D-3-phosphoglycerate dehydrogenase (serA), Escherichia coli

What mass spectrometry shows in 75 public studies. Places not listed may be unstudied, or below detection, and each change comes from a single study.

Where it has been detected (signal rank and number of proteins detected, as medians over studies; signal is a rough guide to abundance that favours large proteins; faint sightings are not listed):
biofilm; rank 410 of 2100 (2 studies, 190 to 630)
cultured cells (Escherichia coli with Piromyces finnis); rank 380 of 1600 (1 study)
cultured cells; rank 460 of 1700 (62 studies, middle half 110 to 730)
cultured cells (Escherichia coli with Eggerthella lenta); rank 480 of 1300 (1 study)
adhered cells; rank 620 of 1000 (1 study)
cultured cells (Escherichia coli with Escherichia phage hildybeyeler); rank 1100 of 2400 (1 study)
cultured cells (Escherichia coli with Escherichia virus T7); rank 1200 of 2700 (1 study)
SNU-C5 cells (Homo sapiens with Escherichia coli); rank 4700 of 9100 (1 study)

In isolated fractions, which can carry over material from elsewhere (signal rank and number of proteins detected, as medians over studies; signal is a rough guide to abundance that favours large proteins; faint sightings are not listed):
cultured cells, soluble fraction; rank 53 of 2100 (1 study)
culture medium (Escherichia phage lambda with Escherichia coli); rank 49 of 1500 (1 study)
cultured cells, protein aggregates; rank 100 of 2400 (1 study)
cultured cells, soluble high molecular weight fraction; rank 130 of 1800 (1 study)
cultured cells, insoluble fraction; rank 170 of 2100 (1 study)
cultured cells, membranes; rank 140 of 1300 (1 study)
cultured cells, OOPS interphase; rank 140 of 1100 (1 study)

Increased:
Escherichia coli K-12 MG1655 cells; L31 deletion vs wild type: 1.6× (n=3)
Escherichia coli cells; pta mutant vs wild type: 1.8× (n=3)
Escherichia coli W3110 Δrha cells carrying a rhamnose-inducible expression vector, grown in LB; periplasmic hGH production (OmpA signal peptide) vs empty vector: 1.5× (n=3)
Escherichia coli K-12 DH5α cells grown in M9LB medium; early stationary phase vs exponential phase: 1.3× (n=3)
Escherichia coli K-12 MG1655 cells grown in Gutnick minimal medium and nitrogen-starved for 24 h; hfq deletion vs wild type: 2.2× (n=3)
human SNU-C5 colorectal cancer cells; EPEC-0 infection (2 h) vs uninfected: 10× (n=2)
human SNU-C5 colorectal cancer cells; EPEC-1 infection (2 h) vs uninfected: 48× (n=2)
human SNU-C5 colorectal cancer cells; EPEC-2 infection (2 h) vs uninfected: 35× (n=2)
human SNU-C5 colorectal cancer cells; EPEC-1 TirAA infection (2 h) vs uninfected: 57× (n=2)

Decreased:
Escherichia coli clinical strain B36 cells; human serum vs RPMI medium, 2 h: 2.8× (n=6)
Escherichia coli clinical strain MS14384 cells; human serum vs RPMI medium, 2 h: 2.1× (n=6)
Escherichia coli clinical strain MS14387 cells; human serum vs RPMI medium, 2 h: 3.2× (n=6)
Escherichia coli K-12 cells growing in LB; 90 min outgrowth vs stationary phase (0 min): 2.2× (n=2)
20S particles from sucrose gradients of Escherichia coli K-12 cells vs 30S ribosomal particles from sucrose gradients of Escherichia coli K-12 cells; 20S particles vs 30S particles, both in rneΔMTS strain: 7× (n=3)
OOPS interphase (protein-RNA adducts) from UV-cross-linked Escherichia coli K-12 DH5α cells grown in M9LB medium; exponential phase vs lag phase: 1.5× (n=3)
Escherichia coli K-12 MG1655 cells grown in Gutnick minimal medium and nitrogen-starved for 24 h; sdsR deletion vs wild type: 1.6× (n=3)
Escherichia coli ATCC 25922 grown to early stationary phase in Mueller-Hinton broth; nitroxoline-resistant mutant M7 vs wild type: 1.7× (n=4)
Escherichia coli ATCC 25922 grown to early stationary phase in Mueller-Hinton broth; nitroxoline-resistant mutant M10 vs wild type: 1.8× (n=4)
Escherichia coli BW25113 cells grown anaerobically in LB with nitrate; tusA deletion vs wild type: 2.6× (n=3)
Escherichia coli BW25113 cells grown anaerobically in LB with nitrate; mnmA deletion vs wild type: 2× (n=3)
Escherichia coli ATCC 25922 cells grown in LB to early stationary phase; corramycin (0.125x MIC) vs DMSO: 2.5× (n=4)
Escherichia coli BW25113 cells grown in M9 minimal medium; glucose plus casamino acids vs glucose only, wild type: 4.4× (n=3)
Escherichia coli BW25113 cells grown in M9 minimal medium; glucose plus casamino acids vs glucose only, argR deletion: 3.7× (n=3)
Escherichia coli cells grown in M9 minimal medium; glucose plus casamino acids vs glucose only, strain LY177: 3.1× (n=3)
Escherichia coli BW25113 cells grown in Mueller Hinton broth, exponential phase; tolC ybjP double deletion vs wild type, exponential phase: 4.7× (n=3)
Escherichia coli BW25113 cells grown in Mueller Hinton broth, stationary phase; tolC ybjP double deletion vs wild type, stationary phase: 2.2× (n=3)

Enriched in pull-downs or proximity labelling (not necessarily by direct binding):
anti-FLAG pull-downs from Escherichia coli ATCC 8739 ΔdruEH complemented with plasmid-encoded DruE; DruE-3xFLAG pull-down vs untagged DruE control, both uninfected: 9.6× (n=3)

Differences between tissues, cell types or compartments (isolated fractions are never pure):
Escherichia coli cultured cells; outer membrane vesicles vs parent whole bacteria: 5.9× lower (n=3)